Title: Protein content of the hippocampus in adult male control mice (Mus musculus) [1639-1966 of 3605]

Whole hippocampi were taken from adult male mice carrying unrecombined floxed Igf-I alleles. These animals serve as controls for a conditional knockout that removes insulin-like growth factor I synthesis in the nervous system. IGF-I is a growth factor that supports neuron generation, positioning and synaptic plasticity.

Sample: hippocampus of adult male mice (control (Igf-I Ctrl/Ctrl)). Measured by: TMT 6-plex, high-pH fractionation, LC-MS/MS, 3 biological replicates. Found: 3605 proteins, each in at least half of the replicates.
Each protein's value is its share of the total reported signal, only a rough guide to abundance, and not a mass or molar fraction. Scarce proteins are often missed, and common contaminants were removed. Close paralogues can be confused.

rank,symbol,protein,abundance (ppm),detected_in
1639,Ddx6,Probable ATP-dependent RNA helicase DDX6,61,3/3
1640,Syn3,Synapsin-3,61,3/3
1641,Gabrg2,Gamma-aminobutyric acid receptor subunit gamma-2,61,3/3
1642,Cryz,Quinone oxidoreductase,61,3/3
1643,Ptpn9,Tyrosine-protein phosphatase non-receptor type 9,61,3/3
1644,Myadm,Myeloid-associated differentiation marker,61,3/3
1645,Fsd1,Fibronectin type III and SPRY domain-containing protein 1,61,3/3
1646,Sparcl1,SPARC-like protein 1,61,3/3
1647,Sorbs2,Sorbin and SH3 domain-containing protein 2,61,3/3
1648,Cald1,Caldesmon 1,61,3/3
1649,Sub1,Activated RNA polymerase II transcriptional coactivator p15,61,3/3
1650,Hdgf,Hepatoma-derived growth factor,61,3/3
1651,Map2k2,Dual specificity mitogen-activated protein kinase kinase 2,61,3/3
1652,Diras2,GTP-binding protein Di-Ras2,61,3/3
1653,Trnt1,"CCA tRNA nucleotidyltransferase 1, mitochondrial",60,3/3
1654,Wasl,Actin nucleation-promoting factor WASL,60,3/3
1655,Pip4k2c,Phosphatidylinositol 5-phosphate 4-kinase type-2 gamma,60,3/3
1656,Ndrg1,Protein NDRG1,60,3/3
1657,Enah,Protein enabled homolog,60,3/3
1658,Dnajc11,DnaJ homolog subfamily C member 11,60,3/3
1659,Atg3,Ubiquitin-like-conjugating enzyme ATG3,60,3/3
1660,Tsc2,Tuberin,60,3/3
1661,Isoc2a,Isochorismatase domain-containing protein 2A,60,3/3
1662,Erh,Enhancer of rudimentary homolog,60,3/3
1663,Stxbp6,Syntaxin-binding protein 6,60,3/3
1664,Glg1,Golgi apparatus protein 1,60,3/3
1665,Mrs2,"Magnesium transporter MRS2 homolog, mitochondrial",60,3/3
1666,Specc1,Cytospin-B,60,3/3
1667,Rras2,Ras-related protein R-Ras2,60,3/3
1668,Bola2,BolA-like protein 2,60,3/3
1669,Rbm14,RNA-binding protein 14,60,3/3
1670,Plcl2,Inactive phospholipase C-like protein 2,60,3/3
1671,Smpd3,Sphingomyelin phosphodiesterase 3,60,3/3
1672,Ptges2,Prostaglandin E synthase 2,59,3/3
1673,Pepd,Xaa-Pro dipeptidase,59,3/3
1674,Syt2,Synaptotagmin-2,59,3/3
1675,Cd47,Leukocyte surface antigen CD47,59,3/3
1676,Ndrg4,Protein NDRG4,59,3/3
1677,Rps27/Rps27l,Small ribosomal subunit protein eS27,59,3/3
1678,Hnmt,Histamine N-methyltransferase,59,3/3
1679,Hip1r,Huntingtin-interacting protein 1-related protein,59,3/3
1680,Mtx3,Metaxin,59,3/3
1681,Prrt1,Proline-rich transmembrane protein 1,59,3/3
1682,Mccc2,"Methylcrotonoyl-CoA carboxylase beta chain, mitochondrial",59,3/3
1683,Ruvbl2,RuvB-like 2,59,3/3
1684,Pycr3,Pyrroline-5-carboxylate reductase 3,59,3/3
1685,Gng13,Guanine nucleotide-binding protein G(I)/G(S)/G(O) subunit gamma-13,59,3/3
1686,Efr3b,Protein EFR3 homolog B,59,3/3
1687,Nup155,Nuclear pore complex protein Nup155,58,3/3
1688,Pfdn5,Prefoldin subunit 5,58,3/3
1689,Crkl,Crk-like protein,58,3/3
1690,Sdhc,"Succinate dehydrogenase cytochrome b560 subunit, mitochondrial",58,3/3
1691,Ctsb,Cathepsin B,58,3/3
1692,Cygb,Cytoglobin,58,3/3
1693,Impact,Protein IMPACT,58,3/3
1694,Blvrb,Flavin reductase (NADPH),58,3/3
1695,Mtmr9,Myotubularin-related protein 9,58,3/3
1696,Pdap1,28 kDa heat- and acid-stable phosphoprotein,58,3/3
1697,Slc25a23,Mitochondrial adenyl nucleotide antiporter SLC25A23,58,3/3
1698,Nolc1,Nucleolar and coiled-body phosphoprotein 1,58,3/3
1699,Ehbp1,EH domain-binding protein 1,58,3/3
1700,Thrap3,Thyroid hormone receptor-associated protein 3,58,3/3
1701,Plcxd3,PI-PLC X domain-containing protein 3,58,3/3
1702,Tsr2,Pre-rRNA-processing protein TSR2 homolog,58,3/3
1703,Actr1b,Beta-centractin,58,3/3
1704,Cpne1,Copine-1,58,3/3
1705,Avl9,Late secretory pathway protein AVL9 homolog,57,3/3
1706,Decr1,"2,4-dienoyl-CoA reductase [(3E)-enoyl-CoA-producing], mitochondrial",57,3/3
1707,Lars1,"Leucine--tRNA ligase, cytoplasmic",57,3/3
1708,Arpp21,cAMP-regulated phosphoprotein 21,57,3/3
1709,Clvs1,Clavesin-1,57,3/3
1710,Agfg2,Arf-GAP domain and FG repeat-containing protein 2,57,3/3
1711,Rpl27a,Large ribosomal subunit protein uL15,57,3/3
1712,Ap3s1,AP-3 complex subunit sigma-1,57,3/3
1713,Lrpap1,Alpha-2-macroglobulin receptor-associated protein,57,3/3
1714,Cbx5,Chromobox protein homolog 5,57,3/3
1715,Ppm1f,Protein phosphatase 1F,57,3/3
1716,Scrn3,Secernin-3,57,3/3
1717,Pitpnm1,Membrane-associated phosphatidylinositol transfer protein 1,57,3/3
1718,Exoc4,Exocyst complex component 4,57,3/3
1719,Coro2a,Coronin-2A,57,3/3
1720,Pdlim5,PDZ and LIM domain protein 5,57,3/3
1721,Hap1,Huntingtin-associated protein 1,57,3/3
1722,Mat2b,Methionine adenosyltransferase 2 subunit beta,57,3/3
1723,Kif3b,Kinesin-like protein KIF3B,57,3/3
1724,Slc25a1,"Tricarboxylate transport protein, mitochondrial",57,3/3
1725,Frmd8,FERM domain-containing protein 8,57,3/3
1726,Ociad2,OCIA domain-containing protein 2,57,3/3
1727,Cyria,CYFIP-related Rac1 interactor A,57,3/3
1728,Tmx4,Thioredoxin-related transmembrane protein 4,56,3/3
1729,Myh11,Myosin-11,56,3/3
1730,Vps4a,Vacuolar protein sorting-associated protein 4A,56,3/3
1731,Timm29,Mitochondrial import inner membrane translocase subunit Tim29,56,3/3
1732,Lgals1,Galectin-1,56,3/3
1733,Eps15l1,Epidermal growth factor receptor substrate 15-like 1,56,3/3
1734,Iscu,Iron-sulfur cluster assembly enzyme ISCU,56,3/3
1735,Man2c1,Alpha-mannosidase 2C1,56,3/3
1736,Etf1,Eukaryotic peptide chain release factor subunit 1,56,3/3
1737,Pde10a,"cAMP and cAMP-inhibited cGMP 3',5'-cyclic phosphodiesterase 10A",56,3/3
1738,Cops8,COP9 signalosome complex subunit 8,56,3/3
1739,Nlgn3,Neuroligin-3,55,3/3
1740,Uba6,Ubiquitin-like modifier-activating enzyme 6,55,3/3
1741,Slc25a18,Mitochondrial glutamate carrier 2,55,3/3
1742,Ssr1,Translocon-associated protein subunit alpha,55,3/3
1743,Usp11,Ubiquitin carboxyl-terminal hydrolase 11,55,3/3
1744,Mbnl1/Mbnl2,Muscleblind-like protein 1,55,3/3
1745,Copg2,Coatomer subunit gamma-2,55,3/3
1746,Map7,Ensconsin,55,3/3
1747,Rabep1,Rab GTPase-binding effector protein 1,55,3/3
1748,Rps28,Small ribosomal subunit protein eS28,55,3/3
1749,Stxbp5,Syntaxin-binding protein 5,55,3/3
1750,Carmil2,"Capping protein, Arp2/3 and myosin-I linker protein 2",55,3/3
1751,Cd81,CD81 antigen,55,3/3
1752,Akt3,RAC-gamma serine/threonine-protein kinase,55,3/3
1753,Marcksl1,MARCKS-related protein,55,3/3
1754,Eif3f,Eukaryotic translation initiation factor 3 subunit F,54,3/3
1755,Kcnma1,Calcium-activated potassium channel subunit alpha-1,54,3/3
1756,Col1a1,Collagen alpha-1(I) chain,54,3/3
1757,Tnpo2,Transportin-2,54,3/3
1758,Hmgcl,"Hydroxymethylglutaryl-CoA lyase, mitochondrial",54,3/3
1759,Clpp,"ATP-dependent Clp protease proteolytic subunit, mitochondrial",54,3/3
1760,Cep120,Centrosomal protein of 120 kDa,54,3/3
1761,Rmdn3,Regulator of microtubule dynamics protein 3,54,3/3
1762,Them4,Acyl-coenzyme A thioesterase THEM4,54,3/3
1763,Rpl19,Large ribosomal subunit protein eL19,54,3/3
1764,Drg2,Developmentally-regulated GTP-binding protein 2,53,3/3
1765,Tomm40l,Mitochondrial import receptor subunit TOM40B,53,3/3
1766,Rps6ka2,Ribosomal protein S6 kinase alpha-2,53,3/3
1767,Pkp4,Plakophilin-4,53,3/3
1768,Mrpl12,Large ribosomal subunit protein bL12m,53,3/3
1769,Vac14,Protein VAC14 homolog,53,3/3
1770,Cmpk2,"UMP-CMP kinase 2, mitochondrial",53,3/3
1771,Pnkd,Probable thioesterase PNKD,53,3/3
1772,Relch,RAB11-binding protein RELCH,53,3/3
1773,Cd200,OX-2 membrane glycoprotein,53,3/3
1774,Syncrip,Heterogeneous nuclear ribonucleoprotein Q,53,3/3
1775,Hp1bp3,Heterochromatin protein 1-binding protein 3,53,3/3
1776,Trappc14,Trafficking protein particle complex subunit 14,53,3/3
1777,Ube3a,Ubiquitin-protein ligase E3A,53,3/3
1778,Chm,Rab proteins geranylgeranyltransferase component A 1,53,3/3
1779,Nop56,Nucleolar protein 56,53,3/3
1780,Hsd17b4,Peroxisomal multifunctional enzyme type 2,53,3/3
1781,Tsks,Testis-specific serine kinase substrate,53,3/3
1782,Gga1,ADP-ribosylation factor-binding protein GGA1,52,3/3
1783,Cspg5,Chondroitin sulfate proteoglycan 5,52,3/3
1784,Nap1l4,Nucleosome assembly protein 1-like 4,52,3/3
1785,Mtatp8,ATP synthase F(0) complex subunit 8,52,3/3
1786,Hint3,Adenosine 5'-monophosphoramidase HINT3,52,3/3
1787,Tars1,"Threonine--tRNA ligase 1, cytoplasmic",52,3/3
1788,Serinc1,Serine incorporator 1,52,3/3
1789,Acot11,Acyl-coenzyme A thioesterase 11,52,3/3
1790,Smap2,Stromal membrane-associated protein 2,52,3/3
1791,Fam136a,Protein FAM136A,52,3/3
1792,Osbpl1a,Oxysterol-binding protein-related protein 1,52,3/3
1793,Myo1d,Unconventional myosin-Id,52,3/3
1794,Cpt1c,Palmitoyl thioesterase CPT1C,52,3/3
1795,Camk2n1/Camk2n2,Calcium/calmodulin-dependent protein kinase II inhibitor 1,52,3/3
1796,Fxr1,RNA-binding protein FXR1,52,3/3
1797,Snrpa1,U2 small nuclear ribonucleoprotein A',52,3/3
1798,Pts,6-pyruvoyl tetrahydrobiopterin synthase,52,3/3
1799,Qars1,Glutamine--tRNA ligase,51,3/3
1800,Ephx1,Epoxide hydrolase 1,51,3/3
1801,Robo2,Roundabout homolog 2,51,3/3
1802,Dock3,Dedicator of cytokinesis protein 3,51,3/3
1803,Agpat1,1-acyl-sn-glycerol-3-phosphate acyltransferase alpha,51,3/3
1804,Frrs1l,DOMON domain-containing protein FRRS1L,51,3/3
1805,Smap,Small acidic protein,51,3/3
1806,Denr,Density-regulated protein,51,3/3
1807,Tbca,Tubulin-specific chaperone A,51,3/3
1808,Oscp1,Protein OSCP1,51,3/3
1809,Eif3l,Eukaryotic translation initiation factor 3 subunit L,51,3/3
1810,Asns,Asparagine synthetase [glutamine-hydrolyzing],51,3/3
1811,Wnk2,Serine/threonine-protein kinase WNK2,51,3/3
1812,Rbm39,RNA-binding protein 39,51,3/3
1813,Abce1,ATP-binding cassette sub-family E member 1,51,3/3
1814,Psmc1,26S proteasome regulatory subunit 4,50,3/3
1815,M6pr,Cation-dependent mannose-6-phosphate receptor,50,3/3
1816,Rps5,Small ribosomal subunit protein uS7,50,3/3
1817,Ptprn2,Receptor-type tyrosine-protein phosphatase N2,50,3/3
1818,Plxna1,Plexin-A1,50,3/3
1819,Vti1a,Vesicle transport through interaction with t-SNAREs homolog 1A,50,3/3
1820,Acbd6,Acyl-CoA-binding domain-containing protein 6,50,3/3
1821,Setd7,Histone-lysine N-methyltransferase SETD7,50,3/3
1822,Lactb,"Serine beta-lactamase-like protein LACTB, mitochondrial",50,3/3
1823,Lars2,"Probable leucine--tRNA ligase, mitochondrial",50,3/3
1824,Astn1,Astrotactin-1,50,3/3
1825,Fn3k,Fructosamine-3-kinase,50,3/3
1826,Nid2,Nidogen-2,50,3/3
1827,Ndufa3,NADH dehydrogenase [ubiquinone] 1 alpha subcomplex subunit 3,50,3/3
1828,Mcts1/Mcts2,Malignant T-cell-amplified sequence 1,50,3/3
1829,Cyld,Ubiquitin carboxyl-terminal hydrolase CYLD,50,3/3
1830,Rab3b,Ras-related protein Rab-3B,50,3/3
1831,Vcpip1,Deubiquitinating protein VCPIP1,50,3/3
1832,Abhd16a,Phosphatidylserine lipase ABHD16A,50,3/3
1833,Dctn6,Dynactin subunit 6,50,3/3
1834,Gfod1,Glucose-fructose oxidoreductase domain-containing protein 1,50,3/3
1835,Eif2a,Eukaryotic translation initiation factor 2A,49,3/3
1836,Rbp1,Retinol-binding protein 1,49,3/3
1837,Adsl,Adenylosuccinate lyase,49,3/3
1838,Nudt21,Cleavage and polyadenylation specificity factor subunit 5,49,3/3
1839,Iqgap2,Ras GTPase-activating-like protein IQGAP2,49,3/3
1840,Exoc8,Exocyst complex component 8,49,3/3
1841,Ubl4a,Ubiquitin-like protein 4A,49,3/3
1842,Map1s,Microtubule-associated protein 1S,49,3/3
1843,Prune1,Exopolyphosphatase PRUNE1,49,3/3
1844,Llgl1,Lethal(2) giant larvae protein homolog 1,49,3/3
1845,Nedd4,E3 ubiquitin-protein ligase NEDD4,49,3/3
1846,Rpl38,Large ribosomal subunit protein eL38,49,3/3
1847,Sipa1l3,Signal-induced proliferation-associated 1-like protein 3,49,3/3
1848,Epha4,Ephrin type-A receptor 4,49,3/3
1849,Ndufb7,NADH dehydrogenase [ubiquinone] 1 beta subcomplex subunit 7,49,3/3
1850,Sarm1,NAD(+) hydrolase SARM1,49,3/3
1851,Rnf214,RING finger protein 214,49,3/3
1852,Stoml2,"Stomatin-like protein 2, mitochondrial",48,3/3
1853,Gabbr1,Gamma-aminobutyric acid type B receptor subunit 1,48,3/3
1854,Eif3h,Eukaryotic translation initiation factor 3 subunit H,48,3/3
1855,Gtpbp1,GTP-binding protein 1,48,3/3
1856,Rps29,Small ribosomal subunit protein uS14,48,3/3
1857,Vwa8,von Willebrand factor A domain-containing protein 8,48,3/3
1858,F3,Tissue factor,48,2/3
1859,U2af2,Splicing factor U2AF 65 kDa subunit,48,3/3
1860,Hexa,Beta-hexosaminidase subunit alpha,48,3/3
1861,Rpl7a,Large ribosomal subunit protein eL8,48,3/3
1862,Slc25a13,"Electrogenic aspartate/glutamate antiporter SLC25A13, mitochondrial",48,3/3
1863,Scamp3,Secretory carrier-associated membrane protein 3,48,3/3
1864,Slc12a6,Solute carrier family 12 member 6,48,3/3
1865,Opalin,Opalin,48,3/3
1866,Mff,Mitochondrial fission factor,48,3/3
1867,Col4a2,Collagen alpha-2(IV) chain,48,3/3
1868,Rpl13,Large ribosomal subunit protein eL13,48,3/3
1869,Slirp,"SRA stem-loop-interacting RNA-binding protein, mitochondrial",47,3/3
1870,Slc9a7,Sodium/hydrogen exchanger 7,47,3/3
1871,Ftl1,Ferritin light chain 1,47,3/3
1872,Wdr48,WD repeat-containing protein 48,47,3/3
1873,Evl,Ena/VASP-like protein,47,3/3
1874,Pgm3,Phosphoacetylglucosamine mutase,47,3/3
1875,Map4k4,Mitogen-activated protein kinase kinase kinase kinase 4,47,3/3
1876,Dtymk,Thymidylate kinase,47,3/3
1877,Atp6v1g1,V-type proton ATPase subunit G 1,47,3/3
1878,Chd4,Chromodomain-helicase-DNA-binding protein 4,47,3/3
1879,Pde4d,"3',5'-cyclic-AMP phosphodiesterase 4D",47,3/3
1880,Rgs14,Regulator of G-protein signaling 14,47,3/3
1881,Trim9,E3 ubiquitin-protein ligase TRIM9,47,3/3
1882,Dip2c,Dip2c protein,47,3/3
1883,Snrpg,Small nuclear ribonucleoprotein G,47,3/3
1884,Rgs6,Regulator of G-protein signaling 6,47,3/3
1885,Ipo7,Importin-7,46,3/3
1886,Cmas,N-acylneuraminate cytidylyltransferase,46,3/3
1887,Ndufaf2,NADH dehydrogenase [ubiquinone] 1 alpha subcomplex assembly factor 2,46,3/3
1888,Scn2b,Sodium channel regulatory subunit beta-2,46,3/3
1889,Sar1a,Small COPII coat GTPase SAR1A,46,3/3
1890,Lin7b,Protein lin-7 homolog B,46,3/3
1891,Tbck,TBC domain-containing protein kinase-like protein,46,3/3
1892,Eif3j1/Eif3j2,Eukaryotic translation initiation factor 3 subunit J-A,46,3/3
1893,Tpr,Nucleoprotein TPR,46,3/3
1894,Cirbp,Cold-inducible RNA-binding protein,46,3/3
1895,Rhog,Rho-related GTP-binding protein RhoG,46,3/3
1896,Vps45,Vacuolar protein sorting-associated protein 45,46,3/3
1897,Kbtbd2,Kelch repeat and BTB domain-containing protein 2,46,3/3
1898,Sorbs1,Sorbin and SH3 domain-containing protein 1,46,3/3
1899,Mtco1,Cytochrome c oxidase subunit 1,46,3/3
1900,Tnfaip8l3,Tumor necrosis factor alpha-induced protein 8-like protein 3,46,3/3
1901,Trim3,Tripartite motif-containing protein 3,46,3/3
1902,Rasgrf1,Ras-specific guanine nucleotide-releasing factor 1,45,3/3
1903,Cavin1,Caveolae-associated protein 1,45,3/3
1904,Snrpd2,Small nuclear ribonucleoprotein Sm D2,45,3/3
1905,Agpat4,1-acyl-sn-glycerol-3-phosphate acyltransferase delta,45,3/3
1906,Syt3,Synaptotagmin-3,45,3/3
1907,Exog,"Nuclease EXOG, mitochondrial",45,3/3
1908,Magi2,"Membrane-associated guanylate kinase, WW and PDZ domain-containing protein 2",45,3/3
1909,Slc24a2,Sodium/potassium/calcium exchanger 2,45,3/3
1910,Gabbr2,Gamma-aminobutyric acid type B receptor subunit 2,45,3/3
1911,Fermt2,Fermitin family homolog 2,45,3/3
1912,Atp9a,Probable phospholipid-transporting ATPase IIA,45,3/3
1913,Myh14,Myosin-14,45,3/3
1914,Rpl30,Large ribosomal subunit protein eL30,45,3/3
1915,Ggct,Gamma-glutamylcyclotransferase,45,3/3
1916,Plxnc1,Plexin-C1,45,3/3
1917,Itih5,Inter-alpha-trypsin inhibitor heavy chain H5,45,3/3
1918,Dbt,"Lipoamide acyltransferase component of branched-chain alpha-keto acid dehydrogenase complex, mitochondrial",45,3/3
1919,Clasp1,CLIP-associating protein 1,45,3/3
1920,Dnajb1,DnaJ homolog subfamily B member 1,45,3/3
1921,Copa,Coatomer subunit alpha,45,3/3
1922,Cyp46a1,Cholesterol 24-hydroxylase,45,3/3
1923,Gng4,Guanine nucleotide-binding protein G(I)/G(S)/G(O) subunit gamma-4,45,3/3
1924,Sh3gl1,Endophilin-A2,45,3/3
1925,Eps15,Epidermal growth factor receptor substrate 15,45,3/3
1926,Tubb6,Tubulin beta-6 chain,44,3/3
1927,Zer1,Protein zer-1 homolog,44,3/3
1928,Clmn,Calmin,44,3/3
1929,Kifap3,Kinesin-associated protein 3,44,3/3
1930,Naa15,"N-alpha-acetyltransferase 15, NatA auxiliary subunit",44,3/3
1931,Dennd4c,DENN domain-containing protein 4C,44,3/3
1932,Bcr,Breakpoint cluster region protein,44,3/3
1933,Ptgr3,Prostaglandin reductase-3,44,3/3
1934,Trim32,E3 ubiquitin-protein ligase TRIM32,44,3/3
1935,Acsl1,Long-chain-fatty-acid--CoA ligase 1,44,3/3
1936,Thnsl1,Threonine synthase-like 1,44,3/3
1937,Arl8b,ADP-ribosylation factor-like protein 8B,44,3/3
1938,Tecpr1,Tectonin beta-propeller repeat-containing protein 1,44,3/3
1939,Stx7,Syntaxin-7,44,3/3
1940,Sult4a1,Sulfotransferase 4A1,44,3/3
1941,Slc7a14,Solute carrier family 7 member 14,44,3/3
1942,Eif3b,Eukaryotic translation initiation factor 3 subunit B,44,3/3
1943,Rap1gap2,Rap1 GTPase-activating protein 2,44,3/3
1944,Mecr,"Enoyl-[acyl-carrier-protein] reductase, mitochondrial",43,3/3
1945,Cnr1,Cannabinoid receptor 1,43,3/3
1946,Api5,Apoptosis inhibitor 5,43,3/3
1947,Nudcd3,NudC domain-containing protein 3,43,3/3
1948,Guk1,Guanylate kinase,43,3/3
1949,Hectd4,HECT domain E3 ubiquitin protein ligase 4,43,3/3
1950,Snx27,Sorting nexin-27,43,3/3
1951,Cenpv,Centromere protein V,43,3/3
1952,Cmbl,Carboxymethylenebutenolidase homolog,43,3/3
1953,Xpo7,Exportin-7,43,3/3
1954,Zc2hc1a,Zinc finger C2HC domain-containing protein 1A,43,3/3
1955,Cdv3,Protein CDV3,43,3/3
1956,Lrrc57,Leucine-rich repeat-containing protein 57,43,3/3
1957,Mob4,MOB-like protein phocein,43,3/3
1958,Dnajb6,DnaJ homolog subfamily B member 6,43,3/3
1959,Rps21,Small ribosomal subunit protein eS21,43,3/3
1960,Shfl,Shiftless antiviral inhibitor of ribosomal frameshifting protein homolog,42,3/3
1961,Snrpb/Snrpn,Small nuclear ribonucleoprotein-associated protein B,42,3/3
1962,Ppp1r21,Protein phosphatase 1 regulatory subunit 21,42,3/3
1963,Nit1,Deaminated glutathione amidase,42,3/3
1964,Osbpl8,Oxysterol-binding protein-related protein 8,42,3/3
1965,Ktn1,Kinectin,42,3/3
1966,Sf3a3,Splicing factor 3A subunit 3,42,3/3